**Staphylococcus aureus SAUSA300_0356, Cyclase family protein [A0A0H2XFA3]**

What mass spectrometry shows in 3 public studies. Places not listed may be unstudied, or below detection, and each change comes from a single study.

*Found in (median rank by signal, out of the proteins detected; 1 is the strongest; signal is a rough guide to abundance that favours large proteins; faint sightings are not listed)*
- cultured cells [#1200 of 1900 (2 studies, 1000 to 1300)]

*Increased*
- Staphylococcus aureus JE2 (MRSA) cultures grown on agar; growth on bovine serum vs growth on BHI: 11× (n=5)
- Staphylococcus aureus JE2 (MRSA) cultures grown on agar; growth in milk vs growth on BHI: 2.5× (n=5)

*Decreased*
- Staphylococcus aureus JE2 (MRSA) cultures grown on agar; growth in milk vs growth on bovine serum: 3.9× (n=5)